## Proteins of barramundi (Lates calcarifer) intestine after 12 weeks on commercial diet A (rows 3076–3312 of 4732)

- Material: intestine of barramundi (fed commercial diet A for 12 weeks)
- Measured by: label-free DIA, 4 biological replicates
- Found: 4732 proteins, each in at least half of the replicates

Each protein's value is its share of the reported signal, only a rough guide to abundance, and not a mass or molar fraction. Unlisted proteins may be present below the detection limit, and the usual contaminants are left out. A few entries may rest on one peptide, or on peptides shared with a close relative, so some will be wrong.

Gene or accession,Protein id,Description,Share (ppm)
PLCB3,A0A4W6ELV1,"1-phosphatidylinositol 4,5-bisphosphate phosphodiesterase (EC 3.1.4.11)",25
NEK7,A0A4W6CNM9,NEK6-subfamily protein kinase (EC 2.7.11.34),25
tmem30c,A0A4W6D9M9,Cell cycle control protein,25
ELOB,A0A4W6CNH4,Elongin B,24
MCM3,A0A4W6CDM3,DNA replication licensing factor MCM3 (EC 3.6.4.12),24
PAPSS1,A0A4W6C9Q5,3'-phosphoadenosine 5'-phosphosulfate synthase 1,24
PABPC3,A0A4W6DWV6,Polyadenylate-binding protein (PABP),24
syngr2a,A0A4W6G1B4,MARVEL domain-containing protein,24
FCSK,A0A4W6FGQ4,Fucose kinase,24
CWF19L1,A0A4W6BTI3,CWF19-like protein 1,24
A0A4W6DFJ0,A0A4W6DFJ0,Leucine-rich repeats and calponin homology (CH) domain containing 1,24
DENND2D,A0A4W6CPU8,DENN/MADD domain containing 2Da,24
cgref1,A0A4W6G1X0,EF-hand domain-containing protein,24
KCTD12,A0A4W6DDA7,Potassium channel tetramerisation domain containing 12.1,24
PRKCD,A0A4W6EM04,Protein kinase C delta type (EC 2.7.11.13) (nPKC-delta),24
A0A4W6FDQ1,A0A4W6FDQ1,Phorbol-ester/DAG-type domain-containing protein,24
A0A4W6F348,A0A4W6F348,Si:dkeyp-69e1.8,24
CUL5,A0A4W6FZ22,Cullin-5,24
thap12b,A0A4W6FHD5,THAP domain containing 12b,24
AMPD3,A0A4W6FZU6,Adenosine monophosphate deaminase 3,24
TESK1,A0A4W6D1S2,dual-specificity kinase (EC 2.7.12.1),24
A0A4W6FSL7,A0A4W6FSL7,NACHT LRR and PYD domain-containing protein,24
ERMP1,A0A4W6CLW7,Endoplasmic reticulum metallopeptidase 1,24
CERT1,A0A4W6G9M7,Ceramide transfer protein (Collagen type IV alpha-3-binding protein),24
RNF213,A0A4W6E2W5,Ring finger protein 213,24
GRAP2,A0A4W6E385,GRB2 related adaptor protein 2a,24
A0A4W6BJ95,A0A4W6BJ95,C-type lectin domain-containing protein,24
GRPEL1,A0A4W6DFX8,GrpE protein homolog,24
DPM1,A0A4W6G2H6,Dolichol-phosphate mannosyltransferase subunit 1 (EC 2.4.1.83),24
EMC2,A0A4W6E6J1,ER membrane protein complex subunit 2,24
GRK3,A0A4W6F9N0,G protein-coupled receptor kinase (EC 2.7.11.-),24
LMO7,A0A4W6DBX0,LIM domain 7a,24
ATG4B,A0A4W6DBY5,Cysteine protease (EC 3.4.22.-),24
SMYD5,A0A4W6FKX6,Histone-lysine N-trimethyltransferase SMYD5 (EC 2.1.1.372) (SET and MYND domain-containing protein 5) ([histone H4]-lysine20 N-trimethyltransferase SMYD5),24
si:dkey-93h22.7,A0A4W6CBB5,Ig-like domain-containing protein,24
FDPS,A0A4W6FTJ6,Farnesyl pyrophosphate synthase,24
A0A4W6DUV6,A0A4W6DUV6,SAM domain-containing protein,24
SKIC8,A0A4W6CKV5,Superkiller complex protein 8 (WD repeat-containing protein 61),24
tut1,A0A4W6DEV7,Speckle targeted PIP5K1A-regulated poly(A) polymerase (EC 2.7.7.52) (RNA-binding motif protein 21) (U6 snRNA-specific terminal uridylyltransferase 1),24
ANK3,A0A4W6C1H5,Ankyrin 3,24
NBAS,A0A4W6EGM8,NBAS subunit of NRZ tethering complex,24
LSS,A0A4W6FCM6,Terpene cyclase/mutase family member (EC 5.4.99.-),24
NT5M,A0A4W6CV70,"5',3'-nucleotidase, mitochondrial",24
NDUFB8,A0A4W6F632,"NADH dehydrogenase [ubiquinone] 1 beta subcomplex subunit 8, mitochondrial (Complex I-ASHI) (NADH-ubiquinone oxidoreductase ASHI subunit)",23
PCBD1,A0A4W6CYI9,Pterin-4-alpha-carbinolamine dehydratase,23
A0A2D0WJL7,A0A2D0WJL7,Monocarboxylate transporter 1 (Solute carrier family 16 member 1),23
LOC108874629,A0A4W6CS14,AIG1-type G domain-containing protein,23
LGALSL,A0A4W6DVP5,Galectin,23
MRPL11,A0A4W6EWN4,"Large ribosomal subunit protein uL11 (39S ribosomal protein L11, mitochondrial) (60S ribosomal protein L12) (Large ribosomal subunit protein uL11m)",23
A0A4W6CRT3,A0A4W6CRT3,Si:dkey-4e7.3,23
PDXK,A0A4W6DIC1,Pyridoxal kinase (EC 2.7.1.35) (Pyridoxine kinase),23
tsg101a,A0A4W6EHM1,Tumor susceptibility 101a,23
ABRAXAS2,A0A4W6DMZ7,"Abraxas 2, BRISC complex subunit",23
A0A4W6BIL0,A0A4W6BIL0,Ig-like domain-containing protein,23
A0A4W6D1Z5,A0A4W6D1Z5,Plexin b2b,23
EEF1E1,A0A4W6D156,Eukaryotic translation elongation factor 1 epsilon 1,23
TIMM50,A0A4W6FHA2,Mitochondrial import inner membrane translocase subunit TIM50,23
GAPVD1,A0A4W6FNM9,GTPase activating protein and VPS9 domains 1,23
PAFAH1B3,A0A4W6BIK6,1-alkyl-2-acetylglycerophosphocholine esterase (EC 3.1.1.47),23
A0A4W6FPQ1,A0A4W6FPQ1,"Protein phosphatase, Mg2+/Mn2+ dependent, 1F",23
GDA,A0A4W6G8V1,Guanine deaminase (Guanase) (EC 3.5.4.3) (Guanine aminohydrolase),23
PSAP,A0A4W6E618,Prosaposin,23
LOC108898591,A0A4W6F513,Ferritin,23
STXBP5,A0A4W6EYH2,Syntaxin binding protein 5,23
PCIF1,A0A4W6FFZ7,Phosphorylated CTD interacting factor 1,23
COX7C,A0A4W6GAU0,"Cytochrome c oxidase subunit 7C, mitochondrial (Cytochrome c oxidase polypeptide VIIc)",23
MVD,A0A4W6C7S7,Diphosphomevalonate decarboxylase (EC 4.1.1.33),23
prps1b,A0A4W6E4Q5,Ribose-phosphate pyrophosphokinase 1 (EC 2.7.6.1) (Phosphoribosyl pyrophosphate synthase I),23
F7,A0A4W6FSS4,Coagulation factor VIIi,23
STK10,A0A4W6EI75,non-specific serine/threonine protein kinase (EC 2.7.11.1),23
LOC108900696,A0A4W6E4W0,UDP-glucuronosyltransferase (EC 2.4.1.17),23
MRI1,A0A4W6CI56,Methylthioribose-1-phosphate isomerase,23
GTF2F2,A0A4W6CZS3,General transcription factor IIF subunit 2 (Transcription initiation factor IIF subunit beta),23
A0A4W6CUP8,A0A4W6CUP8,Calpastatin (Calpain inhibitor),23
HYI,A0A4W6C3D2,Hydroxypyruvate isomerase,23
EXOC5,A0A4W6F2Q0,Exocyst complex component 5 (Exocyst complex component Sec10),23
glmp,A0A4W6DXW9,Glycosylated lysosomal membrane protein,23
A0A4W6FNW9,A0A4W6FNW9,AB hydrolase-1 domain-containing protein,23
FUT8,A0A4W6EKX9,"Alpha-(1,6)-fucosyltransferase (EC 2.4.1.68)",23
NUP160,A0A4W6C340,Nucleoporin 160,22
A0A4W6CS66,A0A4W6CS66,VIT domain-containing protein,22
SLIRP,A0A4W6BM08,SRA stem-loop interacting RNA binding protein,22
RALBP1,A0A4W6FP00,RalA binding protein 1,22
SELENOF,A0A4W6FGB3,Selenoprotein F,22
COPS5,A0A4W6DSY7,COP9 signalosome subunit 5,22
OPA3,A0A4W6CG02,Outer mitochondrial membrane lipid metabolism regulator OPA3,22
UBE3C,A0A4W6FHC3,HECT-type E3 ubiquitin transferase (EC 2.3.2.26),22
A0A4W6BM22,A0A4W6BM22,Sulfotransferase (EC 2.8.2.-),22
irf3,A0A4W6G5R4,Interferon regulatory factor 3,22
LOC108875955,A0A4W6FMT3,"Lysozyme g (EC 3.2.1.17) (1,4-beta-N-acetylmuramidase)",22
LOC108888380,A0A4W6E1Q3,Interferon-induced protein 44,22
COMMD2,A0A4W6CZ34,COMM domain containing 2,22
luc7l3,A0A4W6DZP8,LUC7-like 3 pre-mRNA splicing factor,22
SMPD4,A0A4W6BUB6,Sphingomyelin phosphodiesterase 4,22
stat2,A0A4W6EH29,Signal transducer and activator of transcription,22
SLC28A1,A0A4W6C9E5,Sodium/nucleoside cotransporter,22
MRPL41,A0A4W6FNA9,Mitochondrial ribosomal protein L41,22
LOC108880501,A0A4W6D1L2,Metalloendopeptidase (EC 3.4.24.-),22
MCM2,A0A4W6DG55,DNA replication licensing factor MCM2 (EC 3.6.4.12),22
TBL3,A0A4W6DU19,Transducin beta like 3,22
CRNKL1,A0A4W6FRY4,Crooked neck pre-mRNA splicing factor 1,22
TNS3,A0A4W6FAN1,Tensin 3,22
rrbp1b,A0A4W6DX56,Ribosome binding protein 1b,22
MTHFR,A0A4W6CQF3,methylenetetrahydrofolate reductase (NADPH) (EC 1.5.1.53),22
MCEE,A0A4W6EVI2,Methylmalonyl CoA epimerase,22
COG1,A0A4W6D3X0,Conserved oligomeric Golgi complex subunit 1,22
pdlim5b,A0A4W6D1T0,PDZ and LIM domain 5b,22
A0A4W6EB36,A0A4W6EB36,Ig-like domain-containing protein,22
A0A4W6DY67,A0A4W6DY67,Leucine rich repeat containing 59,22
TOMM40,A0A4W6BM28,Mitochondrial import receptor subunit TOM40 homolog (Translocase of outer membrane 40 kDa subunit homolog),22
UQCC1,A0A4W6BVB2,Ubiquinol-cytochrome c reductase complex assembly factor 1,22
BLTP3B,A0A4W6FFM5,UHRF1 binding protein 1-like,22
CPNE8,A0A4W6E3S3,Copine 8,22
AP3D1,A0A4W6G3T6,Adaptor related protein complex 3 subunit delta 1,22
LOC108884428,A0A4W6G4G4,Carnitine palmitoyltransferase 1C,22
bag6,A0A4W6BPW3,BCL2-associated athanogene 6,22
A0A4W6C7G2,A0A4W6C7G2,mitogen-activated protein kinase (EC 2.7.11.24),22
A0A4W6EK82,A0A4W6EK82,Dehydrogenase/reductase (SDR family) member 12,22
NUP133,A0A4W6G6F8,Nucleoporin 133,22
DIABLO,A0A4W6DRP9,Direct IAP-binding protein with low pI (Second mitochondria-derived activator of caspase),22
FABP7,A0A4W6ECB4,"Fatty acid-binding protein, brain (Brain-type fatty acid-binding protein) (Fatty acid-binding protein 7)",22
TMEM43,A0A4W6ENX4,Transmembrane protein 43,22
PKN2,A0A4W6FHZ9,protein kinase C (EC 2.7.11.13),22
ATP6V0D1,A0A4W6BRI3,V-type proton ATPase subunit,22
ATE1,A0A4W6C0V3,Arginyl-tRNA--protein transferase 1 (Arginyltransferase 1) (R-transferase 1) (EC 2.3.2.8) (Arginine-tRNA--protein transferase 1),21
A0A4W6G2Q7,A0A4W6G2Q7,Uncharacterized protein,21
OGN,A0A4W6CFM8,Mimecan (Osteoglycin),21
dnase2,A0A4W6BMR7,Deoxyribonuclease-2-alpha (EC 3.1.22.1) (Acid DNase) (Deoxyribonuclease II alpha) (Lysosomal DNase II),21
c4b,A0A4W6D2J4,Complement 4B (Chido blood group),21
FKBP1B,A0A4W6E288,peptidylprolyl isomerase (EC 5.2.1.8),21
EML3,A0A4W6EC44,EMAP like 3,21
MRPL15,A0A4W6CLL1,"Large ribosomal subunit protein uL15m (39S ribosomal protein L15, mitochondrial)",21
NOP2,A0A4W6DC97,NOP2 nucleolar protein homolog (yeast),21
PDE12,A0A4W6BRD5,Phosphodiesterase 12,21
DEF6,A0A4W6CSE7,DEF6 guanine nucleotide exchange factor a,21
PCYT2,A0A4W6CD12,ethanolamine-phosphate cytidylyltransferase (EC 2.7.7.14) (CTP:phosphoethanolamine cytidylyltransferase),21
LOC108901725,A0A4W6BL70,J domain-containing protein,21
ENPP7,A0A4W6CN42,Ectonucleotide pyrophosphatase/phosphodiesterase 7,21
LOC108883853,A0A4W6BVF7,Transferrin receptor protein 1,21
PRKAB1,A0A4W6F2I2,5'-AMP-activated protein kinase subunit beta-1,21
PSMD9,A0A4W6GA78,26S proteasome non-ATPase regulatory subunit 9 (26S proteasome regulatory subunit p27),21
APBB1IP,A0A4W6DW93,Amyloid beta A4 precursor protein-binding family B member 1-interacting protein (APBB1-interacting protein 1),21
A0A4W6CMK7,A0A4W6CMK7,protein-tyrosine-phosphatase (EC 3.1.3.48),21
LOC108889361,A0A4W6D700,Mitochondrial nucleoid factor 1 (Mitochondrial protein M19),21
RHOG,A0A4W6DJY9,Ras homolog family member Gb,21
CEPT1,A0A4W6CAR4,Choline/ethanolaminephosphotransferase 1 (EC 2.7.8.1) (EC 2.7.8.2) (EC 2.7.8.22) (1-alkenyl-2-acylglycerol choline phosphotransferase),21
SETD3,A0A4W6BU15,protein-histidine N-methyltransferase (EC 2.1.1.85),21
A0A4W6CQZ6,A0A4W6CQZ6,Alpha-mannosidase (EC 3.2.1.-),21
ggt1b,A0A4W6CKV0,Glutathione hydrolase (EC 2.3.2.2) (EC 3.4.19.13) (Gamma-glutamyltransferase) (Gamma-glutamyltranspeptidase),21
LOC108900400,A0A4W6DFT7,Glutathione S-transferase rho,21
A0A4W6GBL4,A0A4W6GBL4,Lactase,21
si:dkey-76k16.6,A0A4W6BVZ0,Glycine N-acyltransferase-like protein (EC 2.3.1.-),21
A0A4W6F0U3,A0A4W6F0U3,Lysophosphatidylserine lipase ABHD12,21
LMNB1,A0A4W6G866,Lamin B1,20
A0A4W6BSE2,A0A4W6BSE2,B30.2/SPRY domain-containing protein,20
ACAP2,A0A4W6DD94,"Arf-GAP with coiled-coil, ANK repeat and PH domain-containing protein (Cnt-b) (Centaurin-beta)",20
TRAPPC1,A0A4W6C094,Trafficking protein particle complex subunit,20
ITPA,A0A4W6CX82,Inosine triphosphate pyrophosphatase,20
CSNK1G1,A0A4W6EQ03,Casein kinase I isoform gamma-1 (EC 2.7.11.1),20
CDC37,A0A4W6BIR4,Hsp90 co-chaperone Cdc37 (Hsp90 chaperone protein kinase-targeting subunit),20
A0A4W6BXT7,A0A4W6BXT7,NACHT domain-containing protein,20
FNDC3A,A0A4W6C3J8,Fibronectin type III domain containing 3A,20
rnf214,A0A4W6G4A0,RING-type domain-containing protein,20
A0A4W6G3X9,A0A4W6G3X9,UBX domain-containing protein 4 (UBX domain-containing protein 2),20
NAA20,A0A4W6FTW3,N-alpha-acetyltransferase 20,20
LOC108880714,A0A4W6BIH9,Peptidase S1 domain-containing protein,20
PLA2G4A,A0A4W6D2I6,Phospholipase A2 (EC 3.1.1.4),20
AP5Z1,A0A4W6D6T4,Adaptor related protein complex 5 subunit zeta 1,20
PARG,A0A4W6F2X2,poly(ADP-ribose) glycohydrolase (EC 3.2.1.143),20
A0A4W6FL69,A0A4W6FL69,Ig-like domain-containing protein,20
OGFOD3,A0A4W6D6E6,2-oxoglutarate and iron dependent oxygenase domain containing 3,20
SLC2A5,A0A4W6CHN7,Solute carrier family 2 member 5,20
LOC108891197,A0A4W6C5A6,C-type lectin domain-containing protein,20
A0A4W6E3N3,A0A4W6E3N3,B30.2/SPRY domain-containing protein,20
CCDC47,A0A4W6CEA5,PAT complex subunit CCDC47 (Coiled-coil domain-containing protein 47),20
EMG1,A0A4W6DC88,EMG1 N1-specific pseudouridine methyltransferase,20
SCYL1,A0A4W6G0C4,SCY1 like pseudokinase 1,20
MTPAP,A0A4W6C0L5,Mitochondrial poly(A) polymerase,20
SF3A2,A0A4W6EBZ5,"Splicing factor 3a, subunit 2",20
OVCA2,A0A4W6FN38,Esterase OVCA2,20
HSPA4L,A0A4W6FG37,Heat shock protein family A (Hsp70) member 4 like,20
A0A4W6FZ58,A0A4W6FZ58,EGF-like domain-containing protein,20
F10,A0A4W6FTA8,coagulation factor Xa (EC 3.4.21.6),20
GFM1,A0A4W6CR57,"Elongation factor G, mitochondrial (EF-Gmt) (Elongation factor G 1, mitochondrial) (mEF-G 1) (Elongation factor G1)",20
LLGL1,A0A4W6C4F0,LLGL scribble cell polarity complex component 1,20
A0A4W6EW53,A0A4W6EW53,non-specific serine/threonine protein kinase (EC 2.7.11.1),20
LNPEP,A0A4W6GA36,Leucyl/cystinyl aminopeptidase,20
A0A4W6BQR1,A0A4W6BQR1,B box-type domain-containing protein,20
UBL7,A0A4W6EQH4,Ubiquitin-like 7b (bone marrow stromal cell-derived),20
NELFB,A0A4W6G3B7,Negative elongation factor complex member B,20
TAF6,A0A4W6BRP2,Transcription initiation factor TFIID subunit 6,20
UBE4A,A0A4W6CTD1,Ubiquitin conjugation factor E4 A (EC 2.3.2.27),20
A0A4W6BNF9,A0A4W6BNF9,Iodothyronine deiodinase,20
rbbp4,A0A4W6FS11,Histone-binding protein RBBP4 N-terminal domain-containing protein,20
rragca,A0A4W6C075,Ras-related GTP-binding protein,20
WDR37,A0A4W6G3P6,WD repeat-containing protein 37,20
VPS11,A0A4W6DBC7,Vacuolar protein sorting-associated protein 11 homolog,20
im:7138535,A0A4W6CR68,Im:7138535,20
MTMR9,A0A4W6E4T5,Myotubularin related protein 9,20
POLR2G,A0A4W6DIP5,DNA-directed RNA polymerase subunit,20
prkd2,A0A4W6EM97,Serine/threonine-protein kinase (EC 2.7.11.13),20
CYP7B1,A0A4W6CFI6,Cytochrome P450 family 7 subfamily B member 1,20
XPOT,A0A4W6F478,Exportin-T (Exportin(tRNA)) (tRNA exportin),20
A0A4W6EP95,A0A4W6EP95,Nuclear factor of kappa light polypeptide gene enhancer in B-cells 2 (p49/p100),20
DHCR24,A0A4W6CQL7,24-dehydrocholesterol reductase,20
A0A4W6C0V9,A0A4W6C0V9,Nuclear pore complex protein,20
PUS7,A0A4W6CX89,Pseudouridine synthase 7,19
NOL6,A0A4W6G7M9,Nucleolar protein 6,19
serpinf2b,A0A4W6BUX6,Serpin domain-containing protein,19
BCKDK,A0A4W6BIY9,Protein-serine/threonine kinase (EC 2.7.11.-),19
CARMIL1,A0A4W6BKX2,Capping protein regulator and myosin 1 linker 1,19
LOC108902045,A0A4W6BZT9,FYVE-type domain-containing protein,19
CPNE2,A0A4W6DPL4,Copine II,19
myl12.1,A0A4W6CLA7,EF-hand domain-containing protein,19
LOC108876260,A0A4W6ER54,PSI domain-containing protein,19
xpo1a,A0A4W6G9P0,Exportin 1,19
BRI3BP,A0A4W6GB87,Bri3 binding protein,19
CNN3,A0A4W6ET77,Calponin,19
LOC108887838,A0A4W6ES18,Small ribosomal subunit protein eS17 (40S ribosomal protein S17),19
A0A4W6BP56,A0A4W6BP56,Uncharacterized protein,19
CCDC134,A0A4W6DN86,Coiled-coil domain containing 134,19
SUPV3L1,A0A4W6FW77,"ATP-dependent RNA helicase SUPV3L1, mitochondrial (EC 3.6.4.13) (Suppressor of var1 3-like protein 1)",19
TTC27,A0A4W6G4I2,Tetratricopeptide repeat protein 27,19
A0A4W6DNL6,A0A4W6DNL6,ubiquitinyl hydrolase 1 (EC 3.4.19.12),19
PIK3C2A,A0A4W6FZ15,Phosphatidylinositol-4-phosphate 3-kinase catalytic subunit type 2 alpha,19
LIG3,A0A4W6CUV6,DNA ligase (EC 6.5.1.1),19
SPR,A0A4W6DG90,Sepiapterin reductase (EC 1.1.1.153),19
ABCG5,A0A4W6DQT5,"ATP-binding cassette, sub-family G (WHITE), member 5",19
CCNY,A0A4W6G6N5,Cyclin Y,19
A0A4W6G6R6,A0A4W6G6R6,Drebrin 1,19
IBA57,A0A4W6CC79,Iron-sulfur cluster assembly factor IBA57,19
LOC108883839,A0A4W6BRB8,Peroxiredoxin-6,19
PDCL3,A0A4W6DLS7,Phosducin like 3,19
ASH2L,A0A4W6EYH8,"Ash2 like, histone lysine methyltransferase complex subunit",19
si:dkey-222f8.3,A0A4W6FTE4,Uridylate-specific endoribonuclease (EC 4.6.1.-),19
GLCE,A0A4W6F6Y2,heparosan-N-sulfate-glucuronate 5-epimerase (EC 5.1.3.17),19
ppil3,A0A4W6EFG0,Peptidyl-prolyl cis-trans isomerase (PPIase) (EC 5.2.1.8),19